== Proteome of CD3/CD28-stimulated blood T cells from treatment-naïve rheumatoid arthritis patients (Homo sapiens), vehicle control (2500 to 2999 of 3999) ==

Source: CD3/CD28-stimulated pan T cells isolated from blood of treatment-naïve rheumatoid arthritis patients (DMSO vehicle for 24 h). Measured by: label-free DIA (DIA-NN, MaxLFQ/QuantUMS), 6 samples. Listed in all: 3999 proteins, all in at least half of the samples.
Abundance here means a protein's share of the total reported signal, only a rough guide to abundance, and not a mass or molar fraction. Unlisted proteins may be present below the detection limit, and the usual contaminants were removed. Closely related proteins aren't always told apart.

• OGA: 20 ppm
• EIF4E2: 20 ppm
• DDX41: 20 ppm
• CMTM3: 20 ppm
• CHMP6: 20 ppm
• IST1: 20 ppm
• TMOD3: 20 ppm
• PEX3: 20 ppm
• TRMT61A: 20 ppm
• PHF3: 20 ppm, found in 5 of 6
• MRPL48: 19 ppm
• UPF3B: 19 ppm
• ACBD3: 19 ppm
• CPSF2: 19 ppm
• SGSH: 19 ppm
• HSPB1: 19 ppm
• RABGGTA: 19 ppm
• DDX55: 19 ppm
• EXOSC8: 19 ppm
• LPCAT1: 19 ppm
• KRT87P: 19 ppm, found in 3 of 6
• CLIP1: 19 ppm
• ATAD1: 19 ppm
• ALOX5: 19 ppm
• GBE1: 19 ppm
• TNPO3: 19 ppm
• SEPHS1: 19 ppm, found in 5 of 6
• CD55: 19 ppm
• PRKAR1B: 19 ppm, found in 5 of 6
• PSMG1: 19 ppm
• MRPL39: 19 ppm
• RIOX2: 19 ppm
• NSUN5: 19 ppm
• RAB22A: 19 ppm
• TBCA: 19 ppm, found in 5 of 6
• APPL1: 19 ppm
• DPP8: 19 ppm
• MEMO1: 19 ppm
• GLRX3: 19 ppm
• UTP25: 19 ppm, found in 5 of 6
• FASTKD5: 19 ppm
• TSPAN9: 19 ppm, found in 5 of 6
• SNRPF: 19 ppm
• NMI: 19 ppm
• PFDN2: 19 ppm
• ZNF622: 19 ppm
• SMG8: 19 ppm
• RAD23B: 19 ppm
• RNASE3: 19 ppm, found in 3 of 6
• TBCD: 19 ppm
• TXNL4A: 19 ppm
• SRGN: 19 ppm, found in 5 of 6
• MRPL14: 19 ppm
• DYNC1LI2: 19 ppm
• BCKDHB: 19 ppm
• CDKAL1: 18 ppm
• QNG1: 18 ppm
• TUT7: 18 ppm
• PELO: 18 ppm
• IL32: 18 ppm
• SHMT1: 18 ppm
• NBEAL2: 18 ppm
• SLC4A1AP: 18 ppm
• AKAP13: 18 ppm
• XPC: 18 ppm
• PTGES2: 18 ppm
• OGFOD1: 18 ppm
• EIF2B2: 18 ppm
• MRPS6: 18 ppm
• PSMD8: 18 ppm, found in 5 of 6
• ARRB1: 18 ppm
• BPI: 18 ppm, found in 3 of 6
• LSM2: 18 ppm
• ETS1: 18 ppm
• BCAT2: 18 ppm
• IPO8: 18 ppm
• CLASP2: 18 ppm
• PDXP: 18 ppm
• SLAMF1: 18 ppm
• HGFAC: 18 ppm
• RFC5: 18 ppm
• POLR1E: 18 ppm
• SWAP70: 18 ppm, found in 4 of 6
• SYPL1: 18 ppm, found in 5 of 6
• MEN1: 18 ppm
• COPG2: 18 ppm
• NCOR2: 18 ppm, found in 5 of 6
• TMEM41B: 18 ppm
• PLCL2: 18 ppm, found in 4 of 6
• ARHGAP9: 18 ppm
• SETD3: 18 ppm
• LIME1: 18 ppm
• SBNO1: 18 ppm
• MEAF6: 18 ppm
• COL1A2: 18 ppm
• GTF2E2: 18 ppm
• STK38: 18 ppm
• PPP2R5D: 18 ppm
• NEK7: 18 ppm
• VPS26B: 18 ppm
• GUSB: 18 ppm
• DPP7: 18 ppm
• INTS13: 18 ppm
• XRN1: 18 ppm
• ATXN10: 18 ppm
• LRWD1: 18 ppm
• TRPV2: 18 ppm
• RRM2: 18 ppm, found in 5 of 6
• DHODH: 18 ppm
• NUP85: 18 ppm
• MCU: 17 ppm, found in 5 of 6
• TSPAN14: 17 ppm, found in 5 of 6
• RPS6KA1: 17 ppm
• RBM7: 17 ppm
• PLIN3: 17 ppm
• ZNF384: 17 ppm
• POLA2: 17 ppm, found in 5 of 6
• CBX1: 17 ppm
• MPIG6B: 17 ppm
• SPAG7: 17 ppm
• DHCR24: 17 ppm
• NUDT19: 17 ppm
• EXOSC5: 17 ppm
• RPF1: 17 ppm
• THNSL1: 17 ppm
• SEC16A: 17 ppm
• MRPL4: 17 ppm
• FOSL2: 17 ppm
• GADD45GIP1: 17 ppm
• METTL2B: 17 ppm
• RASA1: 17 ppm
• CEMIP2: 17 ppm
• MICAL1: 17 ppm
• PECR: 17 ppm
• PPIE: 17 ppm
• MSI2: 17 ppm
• DCPS: 17 ppm
• MCTS1: 17 ppm
• WDFY1: 17 ppm
• ANK1: 17 ppm, found in 3 of 6
• AAAS: 17 ppm
• CYB5B: 17 ppm, found in 5 of 6
• TRAF3IP3: 17 ppm
• MRPL43: 17 ppm, found in 4 of 6
• YJU2: 17 ppm
• UPF2: 17 ppm
• CD274: 17 ppm
• MRPS23: 17 ppm
• URB2: 17 ppm
• IFT25: 17 ppm
• DUSP11: 17 ppm
• CLPB: 17 ppm
• CDC45: 17 ppm, found in 5 of 6
• ORMDL2/ORMDL1: 17 ppm
• PALM2AKAP2: 17 ppm, found in 3 of 6
• CWC25: 17 ppm, found in 5 of 6
• VSIR: 17 ppm, found in 4 of 6
• ABLIM1: 17 ppm, found in 5 of 6
• MPG: 17 ppm
• ELP2: 17 ppm
• PBDC1: 17 ppm
• PPP1R10: 17 ppm
• YLPM1: 17 ppm
• CCDC6: 17 ppm
• SDE2: 17 ppm, found in 5 of 6
• DCUN1D1: 16 ppm
• MGAT1: 16 ppm
• MTA1: 16 ppm
• TMED5: 16 ppm
• INTS10: 16 ppm
• CEACAM8: 16 ppm, found in 3 of 6
• IFIT5: 16 ppm
• AKT1: 16 ppm
• LRRC40: 16 ppm
• PIP5K1A: 16 ppm
• MRPL18: 16 ppm
• TBL2: 16 ppm
• RAB2B: 16 ppm
• BDH2: 16 ppm
• STAG1: 16 ppm
• CWC27: 16 ppm
• RRP36: 16 ppm
• DGKZ: 16 ppm
• PTPRE: 16 ppm
• RASA3: 16 ppm
• MTMR1: 16 ppm
• NCSTN: 16 ppm
• PPP1R9B: 16 ppm
• ACAD8: 16 ppm
• UBE3C: 16 ppm
• STK17B: 16 ppm
• ITCH: 16 ppm
• METTL3: 16 ppm
• ALG1: 16 ppm
• HERC4: 16 ppm
• BOD1L1: 16 ppm
• ATP6V1D: 16 ppm
• GYS1: 16 ppm
• PANK4: 16 ppm
• GTF2H4: 16 ppm, found in 5 of 6
• ANK3: 16 ppm, found in 5 of 6
• OARD1: 16 ppm
• CGAS: 16 ppm
• LAMTOR4: 16 ppm
• IPO11: 16 ppm
• LGALS8: 16 ppm
• RPP40: 16 ppm, found in 4 of 6
• SLC30A7: 16 ppm
• KAT7: 16 ppm
• MCCC2: 16 ppm
• PAPSS1: 16 ppm
• DAD1: 16 ppm, found in 5 of 6
• LARP7: 16 ppm
• FLOT2: 16 ppm
• RRP8: 16 ppm
• MORC3: 16 ppm
• NELFB: 16 ppm
• ALG10/ALG10B: 16 ppm
• PRCP: 16 ppm
• CDK2: 16 ppm
• NDUFB3: 16 ppm, found in 5 of 6
• SP1: 16 ppm
• BROX: 16 ppm, found in 5 of 6
• IKBKB: 16 ppm
• IGSF8: 16 ppm
• SDCBP: 16 ppm
• CD247: 16 ppm, found in 5 of 6
• TNFSF8: 16 ppm
• NT5C3A: 15 ppm
• DNAJC19: 15 ppm
• GIPC1: 15 ppm
• DUS3L: 15 ppm
• GPD1L: 15 ppm
• CWC22: 15 ppm
• MRPS18A: 15 ppm
• METTL13: 15 ppm
• INF2: 15 ppm
• CORO1B: 15 ppm, found in 4 of 6
• ARID4B: 15 ppm
• HDHD2: 15 ppm
• NSDHL: 15 ppm
• BCL11B: 15 ppm
• NBN: 15 ppm
• TMEM63A: 15 ppm, found in 4 of 6
• OTUD4: 15 ppm
• SEMA4D: 15 ppm
• IL4I1: 15 ppm
• PRKCH: 15 ppm, found in 5 of 6
• VPS51: 15 ppm
• ACSS1: 15 ppm
• GSTM2: 15 ppm, found in 4 of 6
• PPP2R5A: 15 ppm
• CDIPT: 15 ppm
• ACSF3: 15 ppm
• NUDT4B: 15 ppm, found in 5 of 6
• GTF3C2: 15 ppm
• ZC3H7B: 15 ppm, found in 5 of 6
• WDHD1: 15 ppm
• PIP4P1: 15 ppm
• HMGCL: 15 ppm
• ATP2C1: 15 ppm
• ACOT2: 15 ppm
• GSTM3: 15 ppm, found in 5 of 6
• OTUB1: 15 ppm
• RPUSD2: 15 ppm
• INTS11: 15 ppm
• XRCC1: 15 ppm
• ERC1: 15 ppm, found in 3 of 6
• UVRAG: 15 ppm, found in 4 of 6
• RAB3GAP1: 15 ppm
• NFS1: 15 ppm
• GK: 15 ppm
• ITGA2: 15 ppm, found in 5 of 6
• CUL5: 15 ppm
• CTSB: 15 ppm
• CNOT3: 15 ppm
• TYMS: 15 ppm, found in 5 of 6
• PAPOLA: 15 ppm
• ELMO2: 15 ppm
• TCAF2: 15 ppm
• DYNLL1: 15 ppm, found in 5 of 6
• RASA2: 15 ppm
• MLF2: 15 ppm
• THBS4: 15 ppm
• RBM12B: 15 ppm
• PI4KA: 15 ppm
• THEMIS: 15 ppm
• AMPD3: 15 ppm
• GTF3C1: 15 ppm
• TRABD: 15 ppm
• GSK3B: 14 ppm
• AARSD1: 14 ppm
• ELOA: 14 ppm, found in 5 of 6
• REXO4: 14 ppm
• SURF6: 14 ppm, found in 5 of 6
• LPCAT3: 14 ppm
• S100A14: 14 ppm
• SP3: 14 ppm
• CFAP298: 14 ppm, found in 5 of 6
• SIPA1: 14 ppm
• CLU: 14 ppm
• NMNAT1: 14 ppm
• NLE1: 14 ppm
• PPA2: 14 ppm
• WBP2: 14 ppm
• RHEB: 14 ppm
• NLN: 14 ppm
• ZNF326: 14 ppm
• RAB9A: 14 ppm
• NARS2: 14 ppm, found in 5 of 6
• MSMO1: 14 ppm
• MRPS22: 14 ppm
• WDR26: 14 ppm
• CD28: 14 ppm
• ZYX: 14 ppm
• DPYD: 14 ppm
• WDR33: 14 ppm
• CCDC22: 14 ppm
• ACYP1: 14 ppm, found in 5 of 6
• SCYL2: 14 ppm
• DCTN6: 14 ppm
• NPTN: 14 ppm, found in 5 of 6
• SUPT4H1: 14 ppm
• PHF8: 14 ppm
• SUZ12: 14 ppm
• TLE3: 14 ppm
• FARS2: 14 ppm, found in 5 of 6
• EIF3F: 14 ppm
• TEX10: 14 ppm
• HELLS: 14 ppm
• METTL14: 14 ppm
• UAP1: 14 ppm
• POGLUT1: 14 ppm
• MRPS35: 14 ppm
• AIP: 14 ppm, found in 5 of 6
• MRPL15: 14 ppm
• GALNT1: 14 ppm
• MAN2B1: 14 ppm
• UFSP2: 14 ppm
• MAN2C1: 14 ppm
• PRDX3: 14 ppm
• AP3M1: 14 ppm
• DMAP1: 14 ppm
• ASH2L: 14 ppm
• GRSF1: 14 ppm
• MRI1: 14 ppm
• POFUT1: 14 ppm
• NSD3: 14 ppm
• P4HA1: 14 ppm
• MRPL1: 14 ppm
• CD59: 14 ppm, found in 5 of 6
• ABHD12: 14 ppm, found in 5 of 6
• HCCS: 14 ppm
• SPART: 14 ppm
• MTMR14: 14 ppm
• CENPV: 13 ppm
• PPP2R5E: 13 ppm
• DDX31: 13 ppm
• CTBP1: 13 ppm, found in 4 of 6
• RIPOR2: 13 ppm, found in 5 of 6
• POLRMT: 13 ppm
• ANKLE2: 13 ppm
• HECTD3: 13 ppm
• TXNDC9: 13 ppm
• GOSR1: 13 ppm
• YRDC: 13 ppm
• UBASH3B: 13 ppm
• GTF2H1: 13 ppm, found in 5 of 6
• CPSF4: 13 ppm
• EMC3: 13 ppm
• TIMP3: 13 ppm
• ECE1: 13 ppm
• GLB1: 13 ppm
• MPI: 13 ppm
• ARAF: 13 ppm
• LSM14B: 13 ppm
• FAM91A1: 13 ppm
• ATAD2: 13 ppm
• CCZ1B/CCZ1: 13 ppm
• MPDU1: 13 ppm, found in 5 of 6
• MRPS34: 13 ppm
• EXOC2: 13 ppm
• ACTR8: 13 ppm, found in 5 of 6
• SEC24B: 13 ppm
• POLR3C: 13 ppm
• HEXB: 13 ppm
• TIMM29: 13 ppm, found in 4 of 6
• DCTN2: 13 ppm, found in 4 of 6
• ENSA: 13 ppm, found in 5 of 6
• CD3D: 13 ppm
• NCK2: 13 ppm
• CDC16: 13 ppm
• TRAFD1: 13 ppm
• PDE5A: 13 ppm
• AHCTF1: 13 ppm
• BCS1L: 13 ppm
• SAMD1: 13 ppm
• NUDCD3: 13 ppm
• MRPL19: 13 ppm
• ABCB7: 13 ppm
• NIPBL: 13 ppm
• UBR1: 13 ppm
• LIG3: 13 ppm
• INPP4B: 13 ppm
• ODF2: 13 ppm, found in 4 of 6
• RBM27: 13 ppm
• BAZ2A: 13 ppm
• TMEM245: 13 ppm, found in 5 of 6
• ARMCX3: 13 ppm
• FASTKD2: 13 ppm
• SPTLC2: 13 ppm
• ERGIC1: 13 ppm
• THEM4: 13 ppm, found in 4 of 6
• IPO9: 13 ppm
• BTK: 13 ppm, found in 5 of 6
• SURF1: 13 ppm
• GGH: 13 ppm, found in 3 of 6
• CLPTM1: 13 ppm
• PRKD2: 13 ppm
• EP400: 13 ppm
• UBE2T: 13 ppm
• FANCI: 13 ppm, found in 5 of 6
• RBM10: 13 ppm
• UQCRB: 13 ppm
• RABL6: 13 ppm
• MEPCE: 13 ppm
• MRM3: 13 ppm
• HEATR5B: 13 ppm
• MT-ND1: 13 ppm
• CYLD: 12 ppm
• SOAT1: 12 ppm
• PGM2L1: 12 ppm
• SPAST: 12 ppm
• SRFBP1: 12 ppm, found in 5 of 6
• ASAP1: 12 ppm
• UROD: 12 ppm
• NXT1: 12 ppm
• PLEKHA2: 12 ppm
• TRRAP: 12 ppm
• RB1: 12 ppm
• POLB: 12 ppm, found in 5 of 6
• GTF3C3: 12 ppm
• METTL1: 12 ppm, found in 4 of 6
• STX18: 12 ppm
• DHRS4: 12 ppm
• NOM1: 12 ppm
• PDLIM5: 12 ppm
• CPA4: 12 ppm, found in 5 of 6
• THOC5: 12 ppm
• UTP23: 12 ppm
• DUS1L: 12 ppm
• MTPAP: 12 ppm
• HIP1R: 12 ppm
• RRAGC: 12 ppm
• SCD: 12 ppm
• NRF1: 12 ppm
• TFG: 12 ppm, found in 5 of 6
• TMED3: 12 ppm, found in 5 of 6
• WASHC5: 12 ppm
• TFB2M: 12 ppm, found in 5 of 6
• PLBD1: 12 ppm, found in 3 of 6
• DDX60: 12 ppm
• CCL5: 12 ppm
• BTAF1: 12 ppm
• SINHCAF: 12 ppm
• POLR1C: 12 ppm
• MAP3K4: 12 ppm
• ECM1: 12 ppm, found in 5 of 6
• L2HGDH: 12 ppm
• CAPNS1: 12 ppm
• VPS33B: 12 ppm
• HSPBP1: 12 ppm
• PLCB2: 12 ppm
• MICU2: 12 ppm
• CRIP2: 12 ppm, found in 5 of 6
• HSDL1: 12 ppm
• DNTTIP1: 12 ppm
• EXOC8: 12 ppm, found in 5 of 6
• FAH: 12 ppm, found in 5 of 6
• PRMT3: 12 ppm, found in 5 of 6
• UIMC1: 12 ppm, found in 4 of 6
• PCYOX1L: 12 ppm, found in 4 of 6
• THUMPD3: 12 ppm
• PBRM1: 12 ppm
• PUM2: 12 ppm
• COPS7A: 12 ppm
• KIN: 12 ppm
• GUK1: 12 ppm, found in 4 of 6
• TRAPPC5: 12 ppm, found in 5 of 6
• PNPLA6: 12 ppm
• MIER1: 12 ppm
• ARHGAP18: 12 ppm
• AKAP11: 12 ppm
• ALG2: 12 ppm
• LIG1: 12 ppm
• GET3: 12 ppm
• CDC27: 12 ppm
• SNIP1: 12 ppm
• FBXO7: 12 ppm
• ZCCHC8: 12 ppm